== PC O-36:3 ==

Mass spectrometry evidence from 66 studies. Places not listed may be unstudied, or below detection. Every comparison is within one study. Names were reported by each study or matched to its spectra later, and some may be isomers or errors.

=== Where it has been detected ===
* blood serum (Homo sapiens): 7 studies
* liver (Mus musculus): 6 studies
* blood plasma (Homo sapiens): 5 studies
* blood serum (Mus musculus): 3 studies
* blood plasma (Mus musculus): 3 studies
* blood serum (Rattus norvegicus): 3 studies
* cerebral cortex (Mus musculus): 2 studies
* skeletal muscle (Mus musculus): 2 studies
* pons (Mus musculus): 2 studies
* thalamus (Mus musculus): 2 studies
* heart (Mus musculus): 2 studies
* lung (Mus musculus): 2 studies
* brain (Mus musculus): 2 studies
* blood plasma (Rattus norvegicus): 2 studies
* follicular fluid (Bos taurus): 1 study
* blood serum (Bos taurus): 1 study
* duodenum (Canis lupus familiaris): 1 study
* ileum (Canis lupus familiaris): 1 study
* blood plasma (Canis lupus familiaris): 1 study
* skeletal muscle (Danio rerio): 1 study
* whole body (Haemonchus contortus): 1 study
* adipocytes (Homo sapiens): 1 study
* urine (Homo sapiens): 1 study
* K562 cells (Homo sapiens): 1 study
* CD4+ T cells (Homo sapiens): 1 study
* breast milk (Homo sapiens): 1 study
* melanoma xenograft tumor (Homo sapiens with Mus musculus): 1 study
* 22Rv1 cells (Homo sapiens): 1 study
* induced pluripotent stem cells (Homo sapiens): 1 study
* pluripotent stem cells (Homo sapiens): 1 study
* definitive endoderm (Homo sapiens): 1 study
* anterior foregut endoderm (Homo sapiens): 1 study
* lung progenitor cells (Homo sapiens): 1 study
* hepatocytes (Homo sapiens): 1 study
* HCT116 cells (Homo sapiens): 1 study
* brain organoids (Homo sapiens): 1 study
* HepG2 cells (Homo sapiens): 1 study
* prostate cell lines (Homo sapiens): 1 study
* superior frontal grey matter (Homo sapiens): 1 study
* superior frontal white matter (Homo sapiens): 1 study
* superior parietal grey matter (Homo sapiens): 1 study
* superior parietal white matter (Homo sapiens): 1 study
* HCT116 spheroids (Homo sapiens): 1 study
* HT-29 spheroids (Homo sapiens): 1 study
* U2OS cells (Homo sapiens): 1 study
* feces (Homo sapiens): 1 study
* MIA PaCa-2 cells (Homo sapiens): 1 study
* juvenile whole animal (Metacarcinus magister): 1 study
* ear skin (Mus musculus): 1 study
* kidney (Mus musculus): 1 study
* small intestine (Mus musculus): 1 study
* testis (Mus musculus): 1 study
* cecal contents (Mus musculus): 1 study
* epididymal adipose tissue (Mus musculus): 1 study
* entorhinal cortex (Mus musculus): 1 study
* primary visual cortex (Mus musculus): 1 study
* cortical neurons (Mus musculus): 1 study
* cerebellum (Mus musculus): 1 study
* hippocampus (Mus musculus): 1 study
* hypothalamus (Mus musculus): 1 study
* medulla (Mus musculus): 1 study
* midbrain (Mus musculus): 1 study
* olfactory bulb (Mus musculus): 1 study
* basal ganglia (Mus musculus): 1 study
* C2C12 cells (Mus musculus): 1 study
* lung (Mus musculus with Mycobacterium tuberculosis): 1 study
* spinal cord (Mus musculus): 1 study
* CD8+ T cells (Mus musculus): 1 study
* mPDAC1 cells (Mus musculus): 1 study
* pancreatic tumor cancer cells (Mus musculus): 1 study
* pancreatic cancer cells (Mus musculus): 1 study
* feces (Mus musculus): 1 study
* blood serum (Oncorhynchus mykiss): 1 study
* hippocampus (Rattus norvegicus): 1 study
* gastrocnemius muscle (Rattus norvegicus): 1 study
* heart (Rattus norvegicus): 1 study
* kidney (Rattus norvegicus): 1 study
* lung (Rattus norvegicus): 1 study
* liver (Rattus norvegicus): 1 study

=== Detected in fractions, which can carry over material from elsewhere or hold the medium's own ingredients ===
* endometrial mesenchymal stem cells, culture medium (Homo sapiens): 1 study
* skeletal muscle, mitochondria (Homo sapiens): 1 study

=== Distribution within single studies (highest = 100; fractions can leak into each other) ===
* Mus musculus: cerebellum 100, midbrain 98, basal ganglia 90, hypothalamus 84, down to olfactory bulb 27

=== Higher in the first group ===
* long-chain triglyceride ketogenic diet vs control diet [plasma of mice bearing WM3311 human melanoma xenografts]: 1.6x (n=10)
* LCT-MCT ketogenic diet vs control diet [plasma of mice bearing WM3311 human melanoma xenografts]: 1.8x (n=10)
* long-chain triglyceride ketogenic diet vs control diet [plasma of mice bearing WM47 human melanoma xenografts]: 1.8x (n=7)
* LCT-MCT ketogenic diet vs control diet [plasma of mice bearing WM47 human melanoma xenografts]: 1.8x (n=7)
* deoxycholic acid in drinking water vs plain water, both on chow diet [serum of adult male C57BL/6 mice]: 1.7x (n=11)
* aged (112 weeks) vs young (8 weeks) [cerebral cortex of male C57BL/6J mice]: 3.5x (n=5)
* Fads2 knockout vs wild type [ear skin of 8-10 week old male C57BL/6J mice]: 1.9x (n=3)
* cerulenin (IC50, 48 h) vs control [human HCT 116 colorectal cancer spheroids]: 1.7x (n=5)
* 4 weeks after Mycobacterium tuberculosis infection vs uninfected [lung of adult female BALB/c mice]: 5.8x (n=6)
* 12 weeks after Mycobacterium tuberculosis infection vs uninfected [lung of adult female BALB/c mice]: 3.5x (n=5)
* lipid-depleted vs lipid-replete serum, in RPMI [KrasG12D; Trp53-null mouse pancreatic ductal adenocarcinoma cells (mPDAC1) cultured in RPMI-1640]: 1.7x (n=3)
* aged (112 weeks) vs young (8 weeks) [femoral muscle of male C57BL/6J mice]: 2.1x (n=5)
* Fads2 knockout vs wild type [testis of 8-10 week old male C57BL/6J mice]: 16x (n=3)
* focal segmental glomerulosclerosis vs healthy [human urine]: 3.6x (n=9)

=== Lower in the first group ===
* diabetic kidney disease vs healthy control [blood plasma of adult human donors]: 1.5x (n=15)
* Cre-positive (Myrf loss) vs Cre-negative, 12 weeks after tamoxifen [brain of Plp1-iCKO-Myrf mice]: 1.9x (n=5)
* Cre-positive (Myrf loss) vs Cre-negative, 18 weeks after tamoxifen [brain of Plp1-iCKO-Myrf mice]: 1.7x (n=6)
* PTEN, TP53, CDKN2A and CDKN2B knockout vs wild type, both 1 month old [human iPSC-derived brain organoids]: 2x (n=5)
* 3 months after delivery vs at delivery [breast milk of lactating women]: 2.3x (n=44)
* phosphoethanolamine (1 day) vs control medium [activated OT-I CD8+ T cells from mice expanded in culture]: 5.8x (n=5)
* phosphoethanolamine (3 days) vs control medium [activated OT-I CD8+ T cells from mice expanded in culture]: 9.8x (n=5)
* phosphoethanolamine (5 days) vs control medium [activated OT-I CD8+ T cells from mice expanded in culture]: 12x (n=5)
* Cre-positive (Myrf loss) vs Cre-negative, 18 weeks after tamoxifen [spinal cord of Plp1-iCKO-Myrf mice]: 1.9x (n=8)
* Cre-positive (Myrf loss) vs Cre-negative, 24 weeks after tamoxifen [spinal cord of Plp1-iCKO-Myrf mice]: 1.7x (n=3)

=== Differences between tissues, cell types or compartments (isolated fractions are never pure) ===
* olfactory bulb vs cerebral cortex [brain regions of 92-week-old wild-type C57BL/6N mice]: 2.4x lower (n=15)